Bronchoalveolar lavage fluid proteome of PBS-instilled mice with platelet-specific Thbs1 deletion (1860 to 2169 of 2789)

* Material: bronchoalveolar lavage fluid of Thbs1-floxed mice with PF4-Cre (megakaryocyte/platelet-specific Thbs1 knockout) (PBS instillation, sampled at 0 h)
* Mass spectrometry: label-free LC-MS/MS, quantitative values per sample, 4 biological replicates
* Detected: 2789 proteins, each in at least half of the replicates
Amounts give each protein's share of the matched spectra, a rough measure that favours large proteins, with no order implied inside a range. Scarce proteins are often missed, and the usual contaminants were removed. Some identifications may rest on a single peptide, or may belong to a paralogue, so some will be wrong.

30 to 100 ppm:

| symbol | protein id |
| --- | --- |
| Aarsd1 | Q3THG9 |
| Abcf1 | Q6P542 |
| Abcf2 | Q99LE6 |
| Abhd11 | Q8K4F5 |
| Abhd12 | Q99LR1 |
| Acad10 | Q8K370 |
| Acadsb | Q9DBL1 |
| Add1 | Q9QYC0 |
| Adprs | Q8CG72 |
| Agpat3 | Q9D517 |
| Ank1 | Q02357 |
| Anp32e | P97822 |
| Apbb1ip | Q8R5A3 |
| Apex1 | P28352 |
| Arg1 | Q61176 |
| Arhgef7 | Q9ES28 |
| Arl2 | Q9D0J4 |
| Arl6ip1 | Q9JKW0 |
| Armt1 | A6H630 |
| Asrgl1 | Q8C0M9 |
| Atad2 | Q8CDM1 |
| Atp1b3 | P97370 |
| Atp2b1 | G5E829 |
| Atp5if1 | O35143 |
| Atp5pd | Q9DCX2 |
| Atxn2l | Q7TQH0 |
| B4galt1 | P15535 |
| Babam1 | Q3UI43 |
| Bgn | P28653 |
| Bphl | Q8R164 |
| Bub3 | Q9WVA3 |
| Ca4 | Q64444 |
| Camk1 | Q91YS8 |
| Ccdc6 | D3YZP9 |
| Ccdc60 | Q8C4J0 |
| Cd82 | P40237 |
| Cd93 | O89103 |
| Cdc5l | Q6A068 |
| Cdh5 | P55284 |
| Cdipt | Q8VDP6 |
| Cdk5 | P49615 |
| Cdk5rap3 | Q99LM2 |
| Cers2 | Q924Z4 |
| Ciao1 | Q99KN2 |
| Cisd1 | Q91WS0 |
| Cldn18 | P56857 |
| Clint1 | Q99KN9 |
| Clptm1 | Q8VBZ3 |
| Cobll1 | Q3UMF0 |
| Col4a2 | P08122 |
| Cops6 | O88545 |
| Cpox | P36552 |
| Cpped1 | Q8BFS6 |
| Cpt2 | P52825 |
| Crkl | P47941 |
| Crot | Q9DC50 |
| Cryab | P23927 |
| Cth | Q8VCN5 |
| Ctps2 | P70303 |
| Cxadr | P97792 |
| Dag1 | Q62165 |
| Dazap1 | Q9JII5 |
| Dcn | P28654 |
| Ddx27 | Q921N6 |
| Ddx6 | P54823 |
| Dennd3 | A2RT67 |
| Dhrs11 | Q3U0B3 |
| Dhrs3 | O88876 |
| Dhx15 | O35286 |
| Dlgap4 | B1AZP2 |
| Dnah17 | Q69Z23 |
| Dop1b | Q3UHQ6 |
| Dpep1 | P31428 |
| Dpp7 | Q9ET22 |
| Dpp9 | Q8BVG4 |
| Dync2h1 | Q45VK7 |
| Dynll2 | Q9D0M5 |
| Ech1 | O35459 |
| Eef1b | O70251 |
| Eif2b1 | Q99LC8 |
| Eif3h | Q91WK2 |
| Eloc | P83940 |
| Emc1 | Q8C7X2 |
| Emd | O08579 |
| Enoph1 | Q8BGB7 |
| Epcam | Q99JW5 |
| Ergic1 | Q9DC16 |
| Erlin2 | Q8BFZ9 |
| Etfdh | Q921G7 |
| Ewsr1 | Q61545 |
| Fadd | Q61160 |
| Fau | P62862 |
| Fbxo6 | Q9QZN4 |
| Flrt3 | Q8BGT1 |
| Flt4 | P35917 |
| Fnbp1 | Q80TY0 |
| Fnbp1l | Q8K012 |
| Fntb | Q8K2I1 |
| Fsd1l | Q8BYN5 |
| Ftsj3 | Q9DBE9 |
| Fuca1 | Q99LJ1 |
| Gaa | P70699 |
| Gan | Q8CA72 |
| Gbp2 | Q9Z0E6 |
| Gde1 | Q9JL56 |
| Ggct | Q9D7X8 |
| Glipr2 | Q9CYL5 |
| Gnpnat1 | Q9JK38 |
| Golph3 | Q9CRA5 |
| Gopc | Q8BH60 |
| Grn | P28798 |
| Hexb | P20060 |
| Hip1r | Q9JKY5 |
| Hnrnpc | Q9Z204 |
| Hnrnpl | Q8R081 |
| Hnrnpul1 | Q8VDM6 |
| Hook1 | Q8BIL5 |
| Hsd17b12 | O70503 |
| Hspa14 | Q99M31 |
| Hspbp1 | Q99P31 |
| Htt | P42859 |
| Ifih1 | Q8R5F7 |
| Ifit1 | Q64282 |
| Ifit3 | Q64345 |
| Ifnar2 | O35664 |
| Ift22 | Q9DAI2 |
| Ift52 | Q62559 |
| Ift70b | Q9CY00 |
| Ift74 | Q8BKE9 |
| Igfbp3 | P47878 |
| Ighv3-6 | P18531 |
| Ikbkb | O88351 |
| Il6st | Q00560 |
| Ipo9 | Q91YE6 |
| Iscu | Q9D7P6 |
| Isg20 | Q9JL16 |
| Kcnrg | Q2TUM3 |
| Kcns1 | O35173 |
| Kif21a | Q9QXL2 |
| Ktn1 | Q61595 |
| Kyat1 | Q8BTY1 |
| Larp1 | Q6ZQ58 |
| Lims1 | Q99JW4 |
| Lipf | Q9CPP7 |
| Llgl1 | Q80Y17 |
| Lpcat3 | Q91V01 |
| Lpin1 | Q91ZP3 |
| Ltbp4 | Q8K4G1 |
| Ly75 | Q60767 |
| M6pr | P24668 |
| Magt1 | Q9CQY5 |
| Manba | Q8K2I4 |
| Map6 | Q7TSJ2 |
| Mbl2 | P41317 |
| Mcu | Q3UMR5 |
| Mlf2 | Q99KX1 |
| Mob1a | Q921Y0 |
| Mob2 | Q8VI63 |
| Mpdu1 | Q9R0Q9 |
| Mst1 | P26928 |
| Mtch1 | Q791T5 |
| Mtco2 | P00405 |
| Mtmr12 | Q80TA6 |
| Muc4 | Q8JZM8 |
| Myadm | O35682 |
| Myo1f | P70248 |
| Naa50 | Q6PGB6 |
| Naga | Q9QWR8 |
| Ncln | Q8VCM8 |
| Ndufa9 | Q9DC69 |
| Ndufv1 | Q91YT0 |
| Necap2 | Q9D1J1 |
| Nectin1 | Q9JKF6 |
| Nfkb2 | Q9WTK5 |
| Ngly1 | Q9JI78 |
| Nlrx1 | Q3TL44 |
| Nme9 | A0A1L1SUL6 |
| Nmral1 | Q8K2T1 |
| Nmt2 | O70311 |
| Nono | Q99K48 |
| Npc1 | O35604 |
| Npl | Q9DCJ9 |
| Nsun2 | Q1HFZ0 |
| Nutf2 | P61971 |
| Odad2 | B2RY50 |
| Oga | Q9EQQ9 |
| Ogt | Q8CGY8 |
| Opa1 | P58281 |
| Oxr1 | Q4KMM3 |
| P01680 | P01680 |
| P01806 | P01806 |
| P03977 | P03977 |
| Paip1 | Q8VE62 |
| Pard6b | Q9JK83 |
| Parva | Q9EPC1 |
| Pbdc1 | Q9D0B6 |
| Pcyox1 | Q9CQF9 |
| Pdap1 | Q3UHX2 |
| Pdcd10 | Q8VE70 |
| Pdcd4 | Q61823 |
| Pdcd5 | P56812 |
| Pdcl3 | Q8BVF2 |
| Pfdn2 | O70591 |
| Pfkfb4 | Q6DTY7 |
| Picalm | Q7M6Y3 |
| Pik3cb | Q8BTI9 |
| Pklr | P53657 |
| Pla2g4a | P47713 |
| Plcd1 | Q8R3B1 |
| Plek | Q9JHK5 |
| Plekhf2 | Q91WB4 |
| Plod1 | Q9R0E2 |
| Pnn | O35691 |
| Polr2b | Q8CFI7 |
| Polr2h | Q923G2 |
| Pon2 | Q62086 |
| Ppa2 | Q91VM9 |
| Ppan | Q91YU8 |
| Ppil1 | Q9D0W5 |
| Ppp2r5a | Q6PD03 |
| Ppp4r1 | Q8K2V1 |
| Ppp6r3 | Q922D4 |
| Ppt1 | O88531 |
| Prmt5 | Q8CIG8 |
| Prom1 | O54990 |
| Prpf8 | Q99PV0 |
| Psmb9 | P28076 |
| Psmd10 | Q9Z2X2 |
| Ptgr3 | Q8BGC4 |
| Ptp4a2 | O70274 |
| Pycard | Q9EPB4 |
| Rab27b | Q99P58 |
| Rabl6 | Q5U3K5 |
| Raly | Q64012 |
| Ranbp3 | Q9CT10 |
| Rbbp7 | Q60973 |
| Rbm14 | Q8C2Q3 |
| Rbmxl1 | Q91VM5 |
| Rdh10 | Q8VCH7 |
| Reg3b | P35230 |
| Reps1 | O54916 |
| Reps2 | Q80XA6 |
| Rgn | Q64374 |
| Ripk1 | Q60855 |
| Rnf213 | E9Q555 |
| Rpl13a | P19253 |
| Rpl22l1 | Q9D7S7 |
| Rps15 | P62843 |
| Rps27l | Q6ZWY3 |
| Rrp9 | Q91WM3 |
| Rsph3a | Q3UFY4 |
| Rsu1 | Q01730 |
| S100a13 | P97352 |
| Sap18 | O55128 |
| Scpep1 | Q920A5 |
| Set | Q9EQU5 |
| Sf1 | Q64213 |
| Sf3b3 | Q921M3 |
| Sh3bp1 | P55194 |
| Sirt5 | Q8K2C6 |
| Slc25a1 | Q8JZU2 |
| Smap1 | Q91VZ6 |
| Smarca5 | Q91ZW3 |
| Snap23 | O09044 |
| Snrpa | Q62189 |
| Snupn | Q80W37 |
| Snx27 | Q3UHD6 |
| Snx3 | O70492 |
| Snx4 | Q91YJ2 |
| sp.KRHB1.HUMAN. | sp.KRHB1.HUMAN. |
| Sphk1 | Q8CI15 |
| Sphk2 | Q9JIA7 |
| Srm | Q64674 |
| Srrt | Q99MR6 |
| Srsf6 | Q3TWW8 |
| Stam | P70297 |
| Stambp | Q9CQ26 |
| Stat5b | P42232 |
| Stk24 | Q99KH8 |
| Stk26 | Q99JT2 |
| Stk38l | Q7TSE6 |
| Stk4 | Q9JI11 |
| Stxbp3 | Q60770 |
| Sub1 | P11031 |
| Sypl1 | O09117 |
| Tbc1d2 | B1AVH7 |
| Thrap3 | Q569Z6 |
| Tmem109 | Q3UBX0 |
| Tmx1 | Q8VBT0 |
| Tom1l1 | Q923U0 |
| Trappc4 | Q9ES56 |
| Trappc5 | Q9CQA1 |
| Trim3 | Q9R1R2 |
| Ttc9 | Q3V038 |
| Txndc12 | Q9CQU0 |
| U2af1 | Q9D883 |
| Ube2h | P62257 |
| Ube3a | O08759 |
| Ublcp1 | Q8BGR9 |
| Uqcrfs1 | Q9CR68 |
| Urod | P70697 |
| Usp24 | B1AY13 |
| Vasn | Q9CZT5 |
| Vill | Q91YD6 |
| Vps25 | Q9CQ80 |
| Wdr13 | Q91V09 |
| Wdr35 | Q8BND3 |
| Wdr37 | Q8CBE3 |
| Zc3h18 | Q0P678 |
| Zmpste24 | Q80W54 |